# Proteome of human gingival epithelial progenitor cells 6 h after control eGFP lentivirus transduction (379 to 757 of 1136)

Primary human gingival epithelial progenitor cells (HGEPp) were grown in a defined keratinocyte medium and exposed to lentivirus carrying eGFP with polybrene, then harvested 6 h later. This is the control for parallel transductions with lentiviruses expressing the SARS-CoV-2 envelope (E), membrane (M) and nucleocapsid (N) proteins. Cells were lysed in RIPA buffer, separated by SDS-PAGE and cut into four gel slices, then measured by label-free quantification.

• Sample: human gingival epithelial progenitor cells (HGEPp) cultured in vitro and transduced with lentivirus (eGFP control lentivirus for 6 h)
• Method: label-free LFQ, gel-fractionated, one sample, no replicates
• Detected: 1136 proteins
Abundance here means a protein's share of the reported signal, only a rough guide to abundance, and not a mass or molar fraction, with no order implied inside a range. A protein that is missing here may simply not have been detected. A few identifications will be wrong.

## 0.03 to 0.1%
{"gene": "ACAA2", "name": "3-ketoacyl-CoA thiolase, mitochondrial"}
{"gene": "ACAD9", "name": "Complex I assembly factor ACAD9, mitochondrial"}
{"gene": "ACADM", "name": "Medium-chain specific acyl-CoA dehydrogenase, mitochondrial"}
{"gene": "ACADVL", "name": "Very long-chain specific acyl-CoA dehydrogenase, mitochondrial"}
{"gene": "ACOT13", "name": "Acyl-coenzyme A thioesterase 13"}
{"gene": "ACOT7", "name": "Cytosolic acyl coenzyme A thioester hydrolase"}
{"gene": "ACSL4", "name": "Long-chain-fatty-acid--CoA ligase 4"}
{"gene": "ACTR1A", "name": "Alpha-centractin"}
{"gene": "ACTR3", "name": "Actin-related protein 3"}
{"gene": "AGK", "name": "Acylglycerol kinase, mitochondrial"}
{"gene": "AIFM1", "name": "Apoptosis-inducing factor 1, mitochondrial"}
{"gene": "ALDH4A1", "name": "Delta-1-pyrroline-5-carboxylate dehydrogenase, mitochondrial"}
{"gene": "ALYREF", "name": "THO complex subunit 4"}
{"gene": "ANP32A/ANP32CP", "name": "Acidic leucine-rich nuclear phosphoprotein 32 family member A"}
{"gene": "AP2B1", "name": "AP-2 complex subunit beta"}
{"gene": "API5", "name": "Apoptosis inhibitor 5"}
{"gene": "ARHGDIA", "name": "Rho GDP-dissociation inhibitor 1"}
{"gene": "ATAD3A", "name": "ATPase family AAA domain-containing protein 3A"}
{"gene": "ATP1B1", "name": "Sodium/potassium-transporting ATPase subunit beta-1"}
{"gene": "ATP5F1EP2/ATP5F1E", "name": "ATP synthase subunit epsilon-like protein, mitochondrial"}
{"gene": "ATP5MF", "name": "ATP synthase F(0) complex subunit f, mitochondrial"}
{"gene": "BASP1", "name": "Brain acid soluble protein 1"}
{"gene": "BUB3", "name": "Mitotic checkpoint protein BUB3"}
{"gene": "CAP1", "name": "Adenylyl cyclase-associated protein 1"}
{"gene": "CAPZA1", "name": "F-actin-capping protein subunit alpha-1"}
{"gene": "CCT2", "name": "T-complex protein 1 subunit beta"}
{"gene": "CCT3", "name": "T-complex protein 1 subunit gamma"}
{"gene": "CCT4", "name": "T-complex protein 1 subunit delta"}
{"gene": "CCT6A", "name": "T-complex protein 1 subunit zeta"}
{"gene": "CD44", "name": "CD44 antigen"}
{"gene": "CDC42", "name": "Cell division control protein 42 homolog"}
{"gene": "CDC5L", "name": "Cell division cycle 5-like protein"}
{"gene": "CHCHD3", "name": "MICOS complex subunit MIC19"}
{"gene": "CHP1", "name": "Calcineurin B homologous protein 1"}
{"gene": "CISD2", "name": "CDGSH iron-sulfur domain-containing protein 2"}
{"gene": "CLPP", "name": "ATP-dependent Clp protease proteolytic subunit, mitochondrial"}
{"gene": "COLGALT1", "name": "Procollagen galactosyltransferase 1"}
{"gene": "CORO1C", "name": "Coronin-1C"}
{"gene": "CSPG4", "name": "Chondroitin sulfate proteoglycan 4"}
{"gene": "CTNNB1", "name": "Catenin beta-1"}
{"gene": "CTSD", "name": "Cathepsin D"}
{"gene": "CYB5B", "name": "Cytochrome b5 type B"}
{"gene": "CYB5R1", "name": "NADH-cytochrome b5 reductase 1"}
{"gene": "DAP3", "name": "Small ribosomal subunit protein mS29"}
{"gene": "DARS1", "name": "Aspartate--tRNA ligase, cytoplasmic"}
{"gene": "DDX21", "name": "Nucleolar RNA helicase 2"}
{"gene": "DDX3X", "name": "ATP-dependent RNA helicase DDX3X"}
{"gene": "DDX6", "name": "Probable ATP-dependent RNA helicase DDX6"}
{"gene": "DEK", "name": "Protein DEK"}
{"gene": "DHX15", "name": "ATP-dependent RNA helicase DHX15"}
{"gene": "DNAJC3", "name": "DnaJ homolog subfamily C member 3"}
{"gene": "EEF1B2", "name": "Elongation factor 1-beta"}
{"gene": "EFHD2", "name": "EF-hand domain-containing protein D2"}
{"gene": "EIF2S1", "name": "Eukaryotic translation initiation factor 2 subunit 1"}
{"gene": "EIF2S2", "name": "Eukaryotic translation initiation factor 2 subunit 2"}
{"gene": "EIF2S3/EIF2S3B", "name": "Eukaryotic translation initiation factor 2 subunit 3"}
{"gene": "EIF3A", "name": "Eukaryotic translation initiation factor 3 subunit A"}
{"gene": "EIF3B", "name": "Eukaryotic translation initiation factor 3 subunit B"}
{"gene": "EIF3E", "name": "Eukaryotic translation initiation factor 3 subunit E"}
{"gene": "EIF3F", "name": "Eukaryotic translation initiation factor 3 subunit F"}
{"gene": "EMC1", "name": "ER membrane protein complex subunit 1"}
{"gene": "EMC2", "name": "ER membrane protein complex subunit 2"}
{"gene": "EMC7", "name": "Endoplasmic reticulum membrane protein complex subunit 7"}
{"gene": "EPHA2", "name": "Ephrin type-A receptor 2"}
{"gene": "ERAP1", "name": "Endoplasmic reticulum aminopeptidase 1"}
{"gene": "ERLIN1", "name": "Erlin-1"}
{"gene": "ESYT1", "name": "Extended synaptotagmin-1"}
{"gene": "ETFA", "name": "Electron transfer flavoprotein subunit alpha, mitochondrial"}
{"gene": "ETHE1", "name": "Persulfide dioxygenase ETHE1, mitochondrial"}
{"gene": "EWSR1", "name": "RNA-binding protein EWS"}
{"gene": "EZR", "name": "Ezrin"}
{"gene": "FADS2", "name": "Acyl-CoA 6-desaturase"}
{"gene": "FAF2", "name": "FAS-associated factor 2"}
{"gene": "FAM3C", "name": "Protein FAM3C"}
{"gene": "FASN", "name": "Fatty acid synthase"}
{"gene": "FDFT1", "name": "Squalene synthase"}
{"gene": "FKBP5", "name": "Peptidyl-prolyl cis-trans isomerase FKBP5"}
{"gene": "FKBP8", "name": "Peptidyl-prolyl cis-trans isomerase FKBP8"}
{"gene": "FKBP9", "name": "Peptidyl-prolyl cis-trans isomerase FKBP9"}
{"gene": "FUBP1", "name": "Far upstream element-binding protein 1"}
{"gene": "GALNT2", "name": "Polypeptide N-acetylgalactosaminyltransferase 2"}
{"gene": "GARS1", "name": "Glycine--tRNA ligase"}
{"gene": "GDI2", "name": "Rab GDP dissociation inhibitor beta"}
{"gene": "GLG1", "name": "Golgi apparatus protein 1"}
{"gene": "GLS", "name": "Glutaminase kidney isoform, mitochondrial"}
{"gene": "GNA11", "name": "Guanine nucleotide-binding protein subunit alpha-11"}
{"gene": "GNAS", "name": "Guanine nucleotide-binding protein G(s) subunit alpha isoforms XLas"}
{"gene": "GSTO1", "name": "Glutathione S-transferase omega-1"}
{"gene": "GSTP1", "name": "Glutathione S-transferase P"}
{"gene": "H2AC20/H2AC11/H2AC6/…", "name": "Histone H2A type 2-C"}
{"gene": "HARS2", "name": "Histidine--tRNA ligase, mitochondrial"}
{"gene": "HDAC1", "name": "Histone deacetylase 1"}
{"gene": "HEXA", "name": "Beta-hexosaminidase subunit alpha"}
{"gene": "HIBADH", "name": "3-hydroxyisobutyrate dehydrogenase, mitochondrial"}
{"gene": "HK1", "name": "Hexokinase-1"}
{"gene": "HLA-C", "name": "HLA class I histocompatibility antigen, C alpha chain"}
{"gene": "HMGCS1", "name": "Hydroxymethylglutaryl-CoA synthase, cytoplasmic"}
{"gene": "HNRNPA3", "name": "Heterogeneous nuclear ribonucleoprotein A3"}
{"gene": "HNRNPF", "name": "Heterogeneous nuclear ribonucleoprotein F"}
{"gene": "HNRNPH3", "name": "Heterogeneous nuclear ribonucleoprotein H3"}
{"gene": "HSPA4", "name": "Heat shock 70 kDa protein 4"}
{"gene": "IARS2", "name": "Isoleucine--tRNA ligase, mitochondrial"}
{"gene": "ICAM1", "name": "Intercellular adhesion molecule 1"}
{"gene": "IDH2", "name": "Isocitrate dehydrogenase [NADP], mitochondrial"}
{"gene": "IDH3A", "name": "Isocitrate dehydrogenase [NAD] subunit alpha, mitochondrial"}
{"gene": "IFI16", "name": "Gamma-interferon-inducible protein 16"}
{"gene": "IGF2R", "name": "Cation-independent mannose-6-phosphate receptor"}
{"gene": "ITGA2", "name": "Integrin alpha-2"}
{"gene": "ITGA6", "name": "Integrin alpha-6"}
{"gene": "KHDRBS1", "name": "KH domain-containing, RNA-binding, signal transduction-associated protein 1"}
{"gene": "KPNB1", "name": "Importin subunit beta-1"}
{"gene": "KTN1", "name": "Kinectin"}
{"gene": "LAMB3", "name": "Laminin subunit beta-3"}
{"gene": "LAMC1", "name": "Laminin subunit gamma-1"}
{"gene": "LETM1", "name": "Mitochondrial proton/calcium exchanger protein"}
{"gene": "LGALS3", "name": "Galectin-3"}
{"gene": "LGALS3BP", "name": "Galectin-3-binding protein"}
{"gene": "LIMA1", "name": "LIM domain and actin-binding protein 1"}
{"gene": "LIN7C", "name": "Protein lin-7 homolog C"}
{"gene": "LIPA", "name": "Lysosomal acid lipase/cholesteryl ester hydrolase"}
{"gene": "LMAN1", "name": "Protein ERGIC-53"}
{"gene": "LMAN2", "name": "Vesicular integral-membrane protein VIP36"}
{"gene": "LRPAP1", "name": "Alpha-2-macroglobulin receptor-associated protein"}
{"gene": "MATR3", "name": "Matrin-3"}
{"gene": "MCAM", "name": "Cell surface glycoprotein MUC18"}
{"gene": "MCM3", "name": "DNA replication licensing factor MCM3"}
{"gene": "MCM4", "name": "DNA replication licensing factor MCM4"}
{"gene": "ME2", "name": "NAD-dependent malic enzyme, mitochondrial"}
{"gene": "MESD", "name": "LRP chaperone MESD"}
{"gene": "MMP14", "name": "Matrix metalloproteinase-14"}
{"gene": "MOGS", "name": "Mannosyl-oligosaccharide glucosidase"}
{"gene": "MPDU1", "name": "Mannose-P-dolichol utilization defect 1 protein"}
{"gene": "MRPL1", "name": "Large ribosomal subunit protein uL1m"}
{"gene": "MRPL12", "name": "Large ribosomal subunit protein bL12m"}
{"gene": "MRPL19", "name": "Large ribosomal subunit protein bL19m"}
{"gene": "MRPL2", "name": "Large ribosomal subunit protein uL2m"}
{"gene": "MRPL37", "name": "Large ribosomal subunit protein mL37"}
{"gene": "MRPL43", "name": "Large ribosomal subunit protein mL43"}
{"gene": "MRPS22", "name": "Small ribosomal subunit protein mS22"}
{"gene": "MRPS27", "name": "Small ribosomal subunit protein mS27"}
{"gene": "MRPS7", "name": "Small ribosomal subunit protein uS7m"}
{"gene": "MRPS9", "name": "Small ribosomal subunit protein uS9m"}
{"gene": "MTCH2", "name": "Mitochondrial carrier homolog 2"}
{"gene": "MTHFD1", "name": "C-1-tetrahydrofolate synthase, cytoplasmic"}
{"gene": "MYOF", "name": "Myoferlin"}
{"gene": "NACA", "name": "Nascent polypeptide-associated complex subunit alpha"}
{"gene": "NCEH1", "name": "Neutral cholesterol ester hydrolase 1"}
{"gene": "NCLN", "name": "BOS complex subunit NCLN"}
{"gene": "NDUFA10", "name": "NADH dehydrogenase [ubiquinone] 1 alpha subcomplex subunit 10, mitochondrial"}
{"gene": "NDUFA13", "name": "NADH dehydrogenase [ubiquinone] 1 alpha subcomplex subunit 13"}
{"gene": "NDUFA5", "name": "NADH dehydrogenase [ubiquinone] 1 alpha subcomplex subunit 5"}
{"gene": "NDUFAF2", "name": "NADH dehydrogenase [ubiquinone] 1 alpha subcomplex assembly factor 2"}
{"gene": "NDUFB4", "name": "NADH dehydrogenase [ubiquinone] 1 beta subcomplex subunit 4"}
{"gene": "NDUFB9", "name": "NADH dehydrogenase [ubiquinone] 1 beta subcomplex subunit 9"}
{"gene": "NDUFC2/NDUFC2-KCTD14", "name": "NADH dehydrogenase [ubiquinone] 1 subunit C2"}
{"gene": "NDUFS2", "name": "NADH dehydrogenase [ubiquinone] iron-sulfur protein 2, mitochondrial"}
{"gene": "NDUFS3", "name": "NADH dehydrogenase [ubiquinone] iron-sulfur protein 3, mitochondrial"}
{"gene": "NONO", "name": "Non-POU domain-containing octamer-binding protein"}
{"gene": "NRAS/KRAS", "name": "GTPase NRas"}
{"gene": "NUDT21", "name": "Cleavage and polyadenylation specificity factor subunit 5"}
{"gene": "ORMDL1", "name": "ORM1-like protein 1"}
{"gene": "OXCT1", "name": "Succinyl-CoA:3-ketoacid coenzyme A transferase 1, mitochondrial"}
{"gene": "P4HA1", "name": "Prolyl 4-hydroxylase subunit alpha-1"}
{"gene": "PARK7", "name": "Parkinson disease protein 7"}
{"gene": "PCBP1", "name": "Poly(rC)-binding protein 1"}
{"gene": "PCBP2", "name": "Poly(rC)-binding protein 2"}
{"gene": "PCK2", "name": "Phosphoenolpyruvate carboxykinase [GTP], mitochondrial"}
{"gene": "PCMT1", "name": "Protein-L-isoaspartate(D-aspartate) O-methyltransferase"}
{"gene": "PCNA", "name": "Proliferating cell nuclear antigen"}
{"gene": "PCYOX1", "name": "Prenylcysteine oxidase 1"}
{"gene": "PDHB", "name": "Pyruvate dehydrogenase E1 component subunit beta, mitochondrial"}
{"gene": "PDLIM1", "name": "PDZ and LIM domain protein 1"}
{"gene": "PDLIM7", "name": "PDZ and LIM domain protein 7"}
{"gene": "PGAM5", "name": "Serine/threonine-protein phosphatase PGAM5, mitochondrial"}
{"gene": "PGRMC1", "name": "Membrane-associated progesterone receptor component 1"}
{"gene": "PLD3", "name": "5'-3' exonuclease PLD3"}
{"gene": "PLIN3", "name": "Perilipin-3"}
{"gene": "PLOD1", "name": "Procollagen-lysine,2-oxoglutarate 5-dioxygenase 1"}
{"gene": "PLOD3", "name": "Multifunctional procollagen lysine hydroxylase and glycosyltransferase LH3"}
{"gene": "PMPCA", "name": "Mitochondrial-processing peptidase subunit alpha"}
{"gene": "PPA2", "name": "Inorganic pyrophosphatase 2, mitochondrial"}
{"gene": "PPP1CB", "name": "Serine/threonine-protein phosphatase PP1-beta catalytic subunit"}
{"gene": "PPP2R1A", "name": "Serine/threonine-protein phosphatase 2A 65 kDa regulatory subunit A alpha isoform"}
{"gene": "PRPF19", "name": "Pre-mRNA-processing factor 19"}
{"gene": "PRPF8", "name": "Pre-mRNA-processing-splicing factor 8"}
{"gene": "PSMA2", "name": "Proteasome subunit alpha type-2"}
{"gene": "PSMA3", "name": "Proteasome subunit alpha type-3"}
{"gene": "PSMA4", "name": "Proteasome subunit alpha type-4"}
{"gene": "PSMB1", "name": "Proteasome subunit beta type-1"}
{"gene": "PSMB2", "name": "Proteasome subunit beta type-2"}
{"gene": "PSMB7", "name": "Proteasome subunit beta type-7"}
{"gene": "PSMC1", "name": "26S proteasome regulatory subunit 4"}
{"gene": "PSMC2", "name": "26S proteasome regulatory subunit 7"}
{"gene": "PSMC3", "name": "26S proteasome regulatory subunit 6A"}
{"gene": "PSMC5", "name": "26S proteasome regulatory subunit 8"}
{"gene": "PSMC6", "name": "26S proteasome regulatory subunit 10B"}
{"gene": "PSMD12", "name": "26S proteasome non-ATPase regulatory subunit 12"}
{"gene": "PSMD2", "name": "26S proteasome non-ATPase regulatory subunit 2"}
{"gene": "PSMD3", "name": "26S proteasome non-ATPase regulatory subunit 3"}
{"gene": "PSMD4", "name": "26S proteasome non-ATPase regulatory subunit 4"}
{"gene": "PSMD7", "name": "26S proteasome non-ATPase regulatory subunit 7"}
{"gene": "PSME3", "name": "Proteasome activator complex subunit 3"}
{"gene": "PTCD3", "name": "Small ribosomal subunit protein mS39"}
{"gene": "PUF60", "name": "Poly(U)-binding-splicing factor PUF60"}
{"gene": "PYCR2", "name": "Pyrroline-5-carboxylate reductase 2"}
{"gene": "RAB8A", "name": "Ras-related protein Rab-8A"}
{"gene": "RALA", "name": "Ras-related protein Ral-A"}
{"gene": "RANBP1", "name": "Ran-specific GTPase-activating protein"}
{"gene": "RANGAP1", "name": "Ran GTPase-activating protein 1"}
{"gene": "RAP2B", "name": "Ras-related protein Rap-2b"}
{"gene": "RBMX/RBMXL1", "name": "RNA-binding motif protein, X chromosome"}
{"gene": "RCN2", "name": "Reticulocalbin-2"}
{"gene": "RECQL", "name": "ATP-dependent DNA helicase Q1"}
{"gene": "REEP5", "name": "Receptor expression-enhancing protein 5"}
{"gene": "RETSAT", "name": "All-trans-retinol 13,14-reductase"}
{"gene": "RHOA", "name": "Transforming protein RhoA"}
{"gene": "RMDN1", "name": "Regulator of microtubule dynamics protein 1"}
{"gene": "RPL10", "name": "Large ribosomal subunit protein uL16"}
{"gene": "RPL18A", "name": "Large ribosomal subunit protein eL20"}
{"gene": "RPL21", "name": "Large ribosomal subunit protein eL21"}
{"gene": "RPL3", "name": "Large ribosomal subunit protein uL3"}
{"gene": "RPL30", "name": "Large ribosomal subunit protein eL30"}
{"gene": "RPL32", "name": "Large ribosomal subunit protein eL32"}
{"gene": "RPL36", "name": "Large ribosomal subunit protein eL36"}
{"gene": "RPL36AL/RPL36A", "name": "Ribosomal protein eL42-like"}
{"gene": "RPS10", "name": "Small ribosomal subunit protein eS10"}
{"gene": "RPS15", "name": "Small ribosomal subunit protein uS19"}
{"gene": "RPS17", "name": "Small ribosomal subunit protein eS17"}
{"gene": "RPS21", "name": "Small ribosomal subunit protein eS21"}
{"gene": "RPS24", "name": "Small ribosomal subunit protein eS24"}
{"gene": "RRAS2", "name": "Ras-related protein R-Ras2"}
{"gene": "RTCB", "name": "RNA-splicing ligase RtcB homolog"}
{"gene": "RUVBL1", "name": "RuvB-like 1"}
{"gene": "RUVBL2", "name": "RuvB-like 2"}
{"gene": "SAR1B", "name": "Small COPII coat GTPase SAR1B"}
{"gene": "SARNP", "name": "SAP domain-containing ribonucleoprotein"}
{"gene": "SCARB1", "name": "Scavenger receptor class B member 1"}
{"gene": "SCFD1", "name": "Sec1 family domain-containing protein 1"}
{"gene": "SDC1", "name": "Syndecan-1"}
{"gene": "SDCBP", "name": "Syntenin-1"}
{"gene": "SDHB", "name": "Succinate dehydrogenase [ubiquinone] iron-sulfur subunit, mitochondrial"}
{"gene": "SEC11A", "name": "Signal peptidase complex catalytic subunit SEC11A"}
{"gene": "SEC61A1/SEC61A2", "name": "Protein transport protein Sec61 subunit alpha isoform 1"}
{"gene": "SEPTIN11", "name": "Septin-11"}
{"gene": "SEPTIN2", "name": "Septin-2"}
{"gene": "SEPTIN7", "name": "Septin-7"}
{"gene": "SEPTIN9", "name": "Septin-9"}
{"gene": "SERPINB5", "name": "Serpin B5"}
{"gene": "SFXN3", "name": "Sideroflexin-3"}
{"gene": "SLC1A5", "name": "Neutral amino acid transporter B(0)"}
{"gene": "SLC25A13", "name": "Electrogenic aspartate/glutamate antiporter SLC25A13, mitochondrial"}
{"gene": "SLC25A24", "name": "Mitochondrial adenyl nucleotide antiporter SLC25A24"}
{"gene": "SLC25A3", "name": "Solute carrier family 25 member 3"}
{"gene": "SLC35A4", "name": "SLC35A4 upstream open reading frame protein"}
{"gene": "SLC39A7", "name": "Zinc transporter SLC39A7"}
{"gene": "SNRNP70", "name": "U1 small nuclear ribonucleoprotein 70 kDa"}
{"gene": "SNRPA", "name": "U1 small nuclear ribonucleoprotein A"}
{"gene": "SNRPA1", "name": "U2 small nuclear ribonucleoprotein A'"}
{"gene": "SPCS2", "name": "Signal peptidase complex subunit 2"}
{"gene": "SPTAN1", "name": "Spectrin alpha chain, non-erythrocytic 1"}
{"gene": "SPTBN1", "name": "Spectrin beta chain, non-erythrocytic 1"}
{"gene": "SPTLC1", "name": "Serine palmitoyltransferase 1"}
{"gene": "SRPRA", "name": "Signal recognition particle receptor subunit alpha"}
{"gene": "SRSF1", "name": "Serine/arginine-rich splicing factor 1"}
{"gene": "SRSF7", "name": "Serine/arginine-rich splicing factor 7"}
{"gene": "SSRP1", "name": "FACT complex subunit SSRP1"}
{"gene": "ST13P4/ST13/ST13P5", "name": "Putative protein FAM10A4"}
{"gene": "STIP1", "name": "Stress-induced-phosphoprotein 1"}
{"gene": "STT3A", "name": "Dolichyl-diphosphooligosaccharide--protein glycosyltransferase subunit STT3A"}
{"gene": "SUMO1/SUMO1P1", "name": "Small ubiquitin-related modifier 1"}
{"gene": "TALDO1", "name": "Transaldolase"}
{"gene": "TAPBP", "name": "Tapasin"}
{"gene": "TARDBP", "name": "TAR DNA-binding protein 43"}
{"gene": "TARS1", "name": "Threonine--tRNA ligase 1, cytoplasmic"}
{"gene": "TCP1", "name": "T-complex protein 1 subunit alpha"}
{"gene": "TFAM", "name": "Transcription factor A, mitochondrial"}
{"gene": "TFRC", "name": "Transferrin receptor protein 1"}
{"gene": "TICAM2/TMED7", "name": "TIR domain-containing adapter molecule 2"}
{"gene": "TIMM13", "name": "Mitochondrial import inner membrane translocase subunit Tim13"}
{"gene": "TIMM50", "name": "Mitochondrial import inner membrane translocase subunit TIM50"}
{"gene": "TLN1", "name": "Talin-1"}
{"gene": "TMED2", "name": "Transmembrane emp24 domain-containing protein 2"}
{"gene": "TMEM214", "name": "Transmembrane protein 214"}
{"gene": "TMEM33", "name": "Transmembrane protein 33"}
{"gene": "TMEM43", "name": "Transmembrane protein 43"}
{"gene": "TMPO", "name": "Lamina-associated polypeptide 2, isoforms beta/gamma"}
{"gene": "TOMM20", "name": "Mitochondrial import receptor subunit TOM20 homolog"}
{"gene": "TOMM70", "name": "Mitochondrial import receptor subunit TOM70"}
{"gene": "TOR1AIP1", "name": "Torsin-1A-interacting protein 1"}
{"gene": "TPM1", "name": "Tropomyosin alpha-1 chain"}
{"gene": "TPP1", "name": "Tripeptidyl-peptidase 1"}
{"gene": "TPR", "name": "Nucleoprotein TPR"}
{"gene": "TUBB6", "name": "Tubulin beta-6 chain"}
{"gene": "U2AF2", "name": "Splicing factor U2AF 65 kDa subunit"}
{"gene": "UBA1", "name": "Ubiquitin-like modifier-activating enzyme 1"}
{"gene": "UQCRB", "name": "Cytochrome b-c1 complex subunit 7"}
{"gene": "UQCRFS1/UQCRFS1P1", "name": "Cytochrome b-c1 complex subunit Rieske, mitochondrial"}
{"gene": "UQCRQ", "name": "Cytochrome b-c1 complex subunit 8"}
{"gene": "VAMP3/VAMP2", "name": "Vesicle-associated membrane protein 3"}
{"gene": "VAPA", "name": "Vesicle-associated membrane protein-associated protein A"}
{"gene": "VAPB", "name": "Vesicle-associated membrane protein-associated protein B/C"}
{"gene": "VAT1", "name": "Synaptic vesicle membrane protein VAT-1 homolog"}
{"gene": "WDR1", "name": "WD repeat-containing protein 1"}
{"gene": "XRN2", "name": "5'-3' exoribonuclease 2"}
{"gene": "YWHAH", "name": "14-3-3 protein eta"}

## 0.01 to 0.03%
{"gene": "ACTR2", "description": "Actin-related protein 2"}
{"gene": "ALDH1B1", "description": "Aldehyde dehydrogenase X, mitochondrial"}
{"gene": "ALDH9A1", "description": "4-trimethylaminobutyraldehyde dehydrogenase"}
{"gene": "AP2A1", "description": "AP-2 complex subunit alpha-1"}
{"gene": "AP2M1", "description": "AP-2 complex subunit mu"}
{"gene": "ATL3", "description": "Atlastin-3"}
{"gene": "BTF3", "description": "Transcription factor BTF3"}
{"gene": "CCAR2", "description": "Cell cycle and apoptosis regulator protein 2"}
{"gene": "CCDC47", "description": "PAT complex subunit CCDC47"}
{"gene": "CDK5RAP3", "description": "CDK5 regulatory subunit-associated protein 3"}
{"gene": "CHLSN", "description": "Protein cholesin"}
{"gene": "CNN2", "description": "Calponin-2"}
{"gene": "COL17A1", "description": "Collagen alpha-1(XVII) chain"}
{"gene": "COL1A1", "description": "Collagen alpha-1(I) chain"}
{"gene": "CORO7/PAM16", "description": "Coronin-7"}
{"gene": "CRTAP", "description": "Cartilage-associated protein"}
{"gene": "CTBP2", "description": "C-terminal-binding protein 2"}
{"gene": "CTNND1", "description": "Catenin delta-1"}
{"gene": "DPM1", "description": "Dolichol-phosphate mannosyltransferase subunit 1"}
{"gene": "EBP", "description": "3-beta-hydroxysteroid-Delta(8),Delta(7)-isomerase"}
{"gene": "EIF3G", "description": "Eukaryotic translation initiation factor 3 subunit G"}
{"gene": "EIF4A3", "description": "Eukaryotic initiation factor 4A-III"}
{"gene": "EIF4G1", "description": "Eukaryotic translation initiation factor 4 gamma 1"}
{"gene": "ERGIC1", "description": "Endoplasmic reticulum-Golgi intermediate compartment protein 1"}
{"gene": "FABP5", "description": "Fatty acid-binding protein 5"}
{"gene": "FAM162A", "description": "Protein FAM162A"}
{"gene": "HADH", "description": "Hydroxyacyl-coenzyme A dehydrogenase, mitochondrial"}
{"gene": "HMGCL", "description": "Hydroxymethylglutaryl-CoA lyase, mitochondrial"}
{"gene": "HNRNPC", "description": "Heterogeneous nuclear ribonucleoproteins C1/C2"}
{"gene": "HNRNPUL1", "description": "Heterogeneous nuclear ribonucleoprotein U-like protein 1"}
{"gene": "HSPB1", "description": "Heat shock protein beta-1"}
{"gene": "HSPH1", "description": "Heat shock protein 105 kDa"}
{"gene": "LAMB1", "description": "Laminin subunit beta-1"}
{"gene": "LMNB1", "description": "Lamin-B1"}
{"gene": "LONP1", "description": "Lon protease homolog, mitochondrial"}
{"gene": "MAT2B", "description": "Methionine adenosyltransferase 2 subunit beta"}
{"gene": "MCM5", "description": "DNA replication licensing factor MCM5"}
{"gene": "MCM7", "description": "DNA replication licensing factor MCM7"}
{"gene": "MLEC", "description": "Malectin"}
{"gene": "MRPL38", "description": "Large ribosomal subunit protein mL38"}
{"gene": "MRPL39", "description": "Large ribosomal subunit protein mL39"}
{"gene": "MRPS18A", "description": "Large ribosomal subunit protein mL66"}
{"gene": "MRPS2", "description": "Small ribosomal subunit protein uS2m"}
{"gene": "MRRF", "description": "Ribosome-recycling factor, mitochondrial"}
{"gene": "MTREX", "description": "Exosome RNA helicase MTR4"}
{"gene": "MYBBP1A", "description": "Myb-binding protein 1A"}
{"gene": "NASP", "description": "Nuclear autoantigenic sperm protein"}
{"gene": "NUP50", "description": "Nuclear pore complex protein Nup50"}
{"gene": "NXF1", "description": "Nuclear RNA export factor 1"}
{"gene": "PAICS", "description": "Bifunctional phosphoribosylaminoimidazole carboxylase/phosphoribosylaminoimidazole succinocarboxamide synthetase"}
{"gene": "PARP1", "description": "Poly [ADP-ribose] polymerase 1"}
{"gene": "POLDIP2", "description": "Polymerase delta-interacting protein 2"}
{"gene": "POR", "description": "NADPH--cytochrome P450 reductase"}
{"gene": "POSTN", "description": "Periostin"}
{"gene": "PPA1", "description": "Inorganic pyrophosphatase"}
{"gene": "PPIC", "description": "Peptidyl-prolyl cis-trans isomerase C"}
{"gene": "PRDX2", "description": "Peroxiredoxin-2"}
{"gene": "PRDX6", "description": "Peroxiredoxin-6"}
{"gene": "PSMD14", "description": "26S proteasome non-ATPase regulatory subunit 14"}
{"gene": "PSMD8", "description": "26S proteasome non-ATPase regulatory subunit 8"}
{"gene": "PYCR1", "description": "Pyrroline-5-carboxylate reductase 1, mitochondrial"}
{"gene": "RAB14", "description": "Ras-related protein Rab-14"}
{"gene": "RABL3", "description": "Rab-like protein 3"}
{"gene": "RARS1", "description": "Arginine--tRNA ligase, cytoplasmic"}
{"gene": "RNH1", "description": "Ribonuclease inhibitor"}
{"gene": "RRP12", "description": "RRP12-like protein"}
{"gene": "SEC63", "description": "Translocation protein SEC63 homolog"}
{"gene": "SF1", "description": "Splicing factor 1"}
{"gene": "SF3A1", "description": "Splicing factor 3A subunit 1"}
{"gene": "SNAP23", "description": "Synaptosomal-associated protein 23"}
{"gene": "TOMM40", "description": "Mitochondrial import receptor subunit TOM40 homolog"}
{"gene": "TPM2", "description": "Tropomyosin beta chain"}
{"gene": "TRMT10C", "description": "tRNA methyltransferase 10 homolog C"}
{"gene": "UBE2N/UBE2NL", "description": "Ubiquitin-conjugating enzyme E2 N"}